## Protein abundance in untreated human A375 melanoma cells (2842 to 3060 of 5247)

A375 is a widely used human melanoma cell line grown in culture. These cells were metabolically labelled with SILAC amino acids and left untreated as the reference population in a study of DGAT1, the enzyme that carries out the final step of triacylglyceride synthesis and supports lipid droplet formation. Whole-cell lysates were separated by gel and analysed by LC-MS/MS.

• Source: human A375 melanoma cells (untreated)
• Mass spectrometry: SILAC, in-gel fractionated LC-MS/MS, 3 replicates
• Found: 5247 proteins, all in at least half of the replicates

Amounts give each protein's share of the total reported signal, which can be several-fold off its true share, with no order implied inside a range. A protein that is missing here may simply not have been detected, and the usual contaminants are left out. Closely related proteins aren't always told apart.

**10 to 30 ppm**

| gene | name |
| --- | --- |
| AAK1 | Uncharacterized protein FLJ45252 |
| AAMP | Angio-associated migratory cell protein |
| AAR2 | Protein AAR2 homolog |
| ABHD11 | sn-1-specific diacylglycerol lipase ABHD11 |
| ABRAXAS2 | BRISC complex subunit Abraxas 2 |
| ACTBL2 | Beta-actin-like protein 2 |
| ACTR10 | Actin-related protein 10 |
| ADISSP | Adipose-secreted signaling protein |
| AHCTF1 | Protein ELYS |
| AKAP13 | A-kinase anchor protein 13 |
| AKR1C3 | Aldo-keto reductase family 1 member C3 |
| ALG13 | UDP-N-acetylglucosamine transferase subunit ALG13 |
| ANAPC5 | Anaphase-promoting complex subunit 5 |
| ANKFY1 | Rabankyrin-5 |
| ANO6 | Anoctamin-6 |
| APOL2 | Apolipoprotein L2 |
| ARFGEF1 | Brefeldin A-inhibited guanine nucleotide-exchange protein 1 |
| ARFIP1 | Arfaptin-1 |
| ARFIP2 | Arfaptin-2 |
| ARIH2 | E3 ubiquitin-protein ligase ARIH2 |
| ARK2N | Protein ARK2N |
| ARL8A | ADP-ribosylation factor-like protein 8A |
| ASH2L | Set1/Ash2 histone methyltransferase complex subunit ASH2 |
| ATP6V1F | V-type proton ATPase subunit F |
| B3GAT3 | Galactosylgalactosylxylosylprotein 3-beta-glucuronosyltransferase 3 |
| BAK1 | Bcl-2 homologous antagonist/killer |
| BCAT2 | Branched-chain-amino-acid aminotransferase, mitochondrial |
| BRCC3 | Lys-63-specific deubiquitinase BRCC36 |
| BRD2 | Bromodomain-containing protein 2 |
| BRI3BP | BRI3-binding protein |
| CC2D1B | Coiled-coil and C2 domain-containing protein 1B |
| CCNK | Cyclin-K |
| CDC42BPA | Serine/threonine-protein kinase MRCK alpha |
| CHD7 | Chromodomain-helicase-DNA-binding protein 7 |
| CMC1 | COX assembly mitochondrial protein homolog |
| CNOT7 | CCR4-NOT transcription complex subunit 7 |
| COA1 | Cytochrome c oxidase assembly factor 1 homolog |
| COA7 | Cytochrome c oxidase assembly factor 7 |
| COG5 | Conserved oligomeric Golgi complex subunit 5 |
| COG6 | Conserved oligomeric Golgi complex subunit 6 |
| COMMD9 | COMM domain-containing protein 9 |
| COQ5 | 2-methoxy-6-polyprenyl-1,4-benzoquinol methylase, mitochondrial |
| COQ7 | NADPH-dependent 3-demethoxyubiquinone 3-hydroxylase, mitochondrial |
| COQ8A | Atypical kinase COQ8A, mitochondrial |
| COQ9 | Ubiquinone biosynthesis protein COQ9, mitochondrial |
| CYP20A1 | Cytochrome P450 20A1 |
| DCP1A | mRNA-decapping enzyme 1A |
| DCTD | Deoxycytidylate deaminase |
| DHRS11 | Dehydrogenase/reductase SDR family member 11 |
| DHRS3 | Short-chain dehydrogenase/reductase 3 |
| DHX37 | Probable ATP-dependent RNA helicase DHX37 |
| DNAH6 | Dynein axonemal heavy chain 6 |
| DNAJB12 | DnaJ homolog subfamily B member 12 |
| DNAJC19 | Mitochondrial import inner membrane translocase subunit TIM14 |
| DOCK1 | Dedicator of cytokinesis protein 1 |
| DPF2 | Zinc finger protein ubi-d4 |
| ECI2 | Enoyl-CoA delta isomerase 2 |
| EHD2 | EH domain-containing protein 2 |
| EIF4E2 | Eukaryotic translation initiation factor 4E type 2 |
| EIF4EBP1 | Eukaryotic translation initiation factor 4E-binding protein 1 |
| EML2 | Echinoderm microtubule-associated protein-like 2 |
| EPN1 | Epsin-1 |
| ERLEC1 | Endoplasmic reticulum lectin 1 |
| EXOSC8 | Exosome complex component RRP43 |
| EXOSC9 | Exosome complex component RRP45 |
| FADD | FAS-associated death domain protein |
| FAM91A1 | Protein FAM91A1 |
| FBLN1 | Fibulin-1 |
| FBXL18 | F-box/LRR-repeat protein 18 |
| FHL2 | Four and a half LIM domains protein 2 |
| FNDC3B | Fibronectin type III domain-containing protein 3B |
| FNTB | Protein farnesyltransferase subunit beta |
| FOCAD | Focadhesin |
| FRG1 | Protein FRG1 |
| GADD45GIP1 | Large ribosomal subunit protein mL64 |
| GGA1 | ADP-ribosylation factor-binding protein GGA1 |
| GNG2 | Guanine nucleotide-binding protein G(I)/G(S)/G(O) subunit gamma-2 |
| GOLM1 | Golgi membrane protein 1 |
| GPAA1 | GPI-anchor transamidase component GPAA1 |
| GPAT3 | Glycerol-3-phosphate acyltransferase 3 |
| GPHN | Gephyrin |
| GPX8 | Probable glutathione peroxidase 8 |
| GTF2E2 | Transcription initiation factor IIE subunit beta |
| GTF3C2 | General transcription factor 3C polypeptide 2 |
| GTF3C3 | General transcription factor 3C polypeptide 3 |
| GTF3C5 | General transcription factor 3C polypeptide 5 |
| HDDC3 | Guanosine-3',5'-bis(diphosphate) 3'-pyrophosphohydrolase MESH1 |
| HECTD1 | E3 ubiquitin-protein ligase HECTD1 |
| HLA-DRB1 | HLA class II histocompatibility antigen, DRB1 beta chain |
| HSDL2 | Hydroxysteroid dehydrogenase-like protein 2 |
| HYPK | Huntingtin-interacting protein K |
| IFT27 | Intraflagellar transport protein 27 homolog |
| INTS4 | Integrator complex subunit 4 |
| ISCU | Iron-sulfur cluster assembly enzyme ISCU |
| ITCH | E3 ubiquitin-protein ligase Itchy homolog |
| ITPR1 | Inositol 1,4,5-trisphosphate-gated calcium channel ITPR1 |
| KCTD15 | BTB/POZ domain-containing protein KCTD15 |
| KGD4 | Alpha-ketoglutarate dehydrogenase component 4 |
| KIF11 | Kinesin-like protein KIF11 |
| KPNA6/KPNA5 | Importin subunit alpha-7 |
| LAMA4 | Laminin subunit alpha-4 |
| LARP4B | La-related protein 4B |
| LLGL1 | Lethal(2) giant larvae protein homolog 1 |
| LMAN2L | VIP36-like protein |
| LOXL3 | Lysyl oxidase homolog 3 |
| LSM14A | Protein LSM14 homolog A |
| LUC7L | Putative RNA-binding protein Luc7-like 1 |
| LYSMD2 | LysM and putative peptidoglycan-binding domain-containing protein 2 |
| MAN2C1 | Alpha-mannosidase 2C1 |
| MARCHF5 | E3 ubiquitin-protein ligase MARCHF5 |
| MARK2 | Serine/threonine-protein kinase MARK2 |
| MBD3 | Methyl-CpG-binding domain protein 3 |
| MED14 | Mediator of RNA polymerase II transcription subunit 14 |
| MGA | MAX gene-associated protein |
| MOCOS | Molybdenum cofactor sulfurase |
| MRM3 | rRNA methyltransferase 3, mitochondrial |
| MRPL58 | Large ribosomal subunit protein mL62 |
| MRPS12 | Small ribosomal subunit protein uS12m |
| MRPS30 | Large ribosomal subunit protein mL65 |
| MTA1 | Metastasis-associated protein MTA1 |
| MTIF2 | Translation initiation factor IF-2, mitochondrial |
| MTPAP | Poly(A) RNA polymerase, mitochondrial |
| MVB12A | Multivesicular body subunit 12A |
| MVK | Mevalonate kinase |
| MYCBP | c-Myc-binding protein |
| NADK2 | NAD kinase 2, mitochondrial |
| NCEH1 | Neutral cholesterol ester hydrolase 1 |
| NDUFA11 | NADH dehydrogenase [ubiquinone] 1 alpha subcomplex subunit 11 |
| NDUFS4 | NADH dehydrogenase [ubiquinone] iron-sulfur protein 4, mitochondrial |
| NELFB | Negative elongation factor B |
| NELFCD | Negative elongation factor C/D |
| NELFE | Negative elongation factor E |
| NIPSNAP1 | Protein NipSnap homolog 1 |
| NR2C2AP | Nuclear receptor 2C2-associated protein |
| NUDCD3 | NudC domain-containing protein 3 |
| NUP37 | Nucleoporin Nup37 |
| NUP58 | Nucleoporin p58/p45 |
| OSBPL3 | Oxysterol-binding protein-related protein 3 |
| OSBPL6 | Oxysterol-binding protein-related protein 6 |
| P3H3 | Prolyl 3-hydroxylase 3 |
| PAIP2 | Polyadenylate-binding protein-interacting protein 2 |
| PCBP4 | Poly(rC)-binding protein 4 |
| PCDH1 | Protocadherin-1 |
| PEX14 | Peroxisomal membrane protein PEX14 |
| PHF6 | PHD finger protein 6 |
| PHLDA3 | Pleckstrin homology-like domain family A member 3 |
| PIP4K2C | Phosphatidylinositol 5-phosphate 4-kinase type-2 gamma |
| PITPNC1 | Cytoplasmic phosphatidylinositol transfer protein 1 |
| PLCB3 | 1-phosphatidylinositol 4,5-bisphosphate phosphodiesterase beta-3 |
| POLR1B | DNA-directed RNA polymerase I subunit RPA2 |
| POLR1E | DNA-directed RNA polymerase I subunit RPA49 |
| POLR3A | DNA-directed RNA polymerase III subunit RPC1 |
| PPAN | Suppressor of SWI4 1 homolog |
| PPFIA1 | Liprin-alpha-1 |
| PPM1B | Protein phosphatase 1B |
| PTGR3 | Prostaglandin reductase 3 |
| PTPRF | Receptor-type tyrosine-protein phosphatase F |
| RAB24 | Ras-related protein Rab-24 |
| RAB3GAP1 | Rab3 GTPase-activating protein catalytic subunit |
| RAB5B | Ras-related protein Rab-5B |
| RABIF | Guanine nucleotide exchange factor MSS4 |
| RAP2C | Ras-related protein Rap-2c |
| RBM22 | Pre-mRNA-splicing factor RBM22 |
| RPAP1 | RNA polymerase II-associated protein 1 |
| RPIA | Ribose-5-phosphate isomerase |
| RPRD2 | Regulation of nuclear pre-mRNA domain-containing protein 2 |
| RPUSD2 | Pseudouridylate synthase RPUSD2 |
| RRP15 | RRP15-like protein |
| SEC16A | Protein transport protein Sec16A |
| SETD3 | Actin-histidine N-methyltransferase |
| SF3B5 | Splicing factor 3B subunit 5 |
| SIL1 | Nucleotide exchange factor SIL1 |
| SLC1A4 | Neutral amino acid transporter A |
| SLC25A19 | Mitochondrial thiamine pyrophosphate carrier |
| SLC27A4 | Long-chain fatty acid transport protein 4 |
| SLC30A1 | Proton-coupled zinc antiporter SLC30A1 |
| SLC35B2 | Adenosine 3'-phospho 5'-phosphosulfate transporter 1 |
| SLC38A1 | Sodium-coupled neutral amino acid symporter 1 |
| SLC39A14 | Metal cation symporter ZIP14 |
| SNX18 | Sorting nexin-18 |
| SOX9 | Transcription factor SOX-9 |
| SPC25 | Kinetochore protein Spc25 |
| STAMBP | STAM-binding protein |
| STX7 | Syntaxin-7 |
| STXBP3 | Syntaxin-binding protein 3 |
| SUPT4H1 | Transcription elongation factor SPT4 |
| SUSD5 | Sushi domain-containing protein 5 |
| TAOK3 | Serine/threonine-protein kinase TAO3 |
| TAP2 | Antigen peptide transporter 2 |
| TARBP1 | tRNA (guanosine(18)-2'-O)-methyltransferase TARBP1 |
| TBC1D13 | TBC1 domain family member 13 |
| TBK1 | Serine/threonine-protein kinase TBK1 |
| TIMMDC1 | Complex I assembly factor TIMMDC1, mitochondrial |
| TMEM230 | Transmembrane protein 230 |
| TMEM263 | Transmembrane protein 263 |
| TMX4 | Thioredoxin-related transmembrane protein 4 |
| TOE1 | Target of EGR1 protein 1 |
| TOP2B | DNA topoisomerase 2-beta |
| TP53RK | EKC/KEOPS complex subunit TP53RK |
| TPMT | Thiopurine S-methyltransferase |
| TRIM23 | E3 ubiquitin-protein ligase TRIM23 |
| TRMT2A | tRNA (uracil-5-)-methyltransferase homolog A |
| TTI1 | TELO2-interacting protein 1 homolog |
| UBASH3B | Ubiquitin-associated and SH3 domain-containing protein B |
| UBE2S | Ubiquitin-conjugating enzyme E2 S |
| UBQLN4 | Ubiquilin-4 |
| UFSP2 | Ufm1-specific protease 2 |
| USP19 | Ubiquitin carboxyl-terminal hydrolase 19 |
| VCPIP1 | Deubiquitinating protein VCPIP1 |
| VPS18 | Vacuolar protein sorting-associated protein 18 homolog |
| VPS51 | Vacuolar protein sorting-associated protein 51 homolog |
| VPS52 | Vacuolar protein sorting-associated protein 52 homolog |
| VWA8 | von Willebrand factor A domain-containing protein 8 |
| WASF2 | Actin-binding protein WASF2 |
| WDFY1 | WD repeat and FYVE domain-containing protein 1 |
| WDR11 | WD repeat-containing protein 11 |
| WTAP | Pre-mRNA-splicing regulator WTAP |
| XPO4 | Exportin-4 |
| ZC3H13 | Zinc finger CCCH domain-containing protein 13 |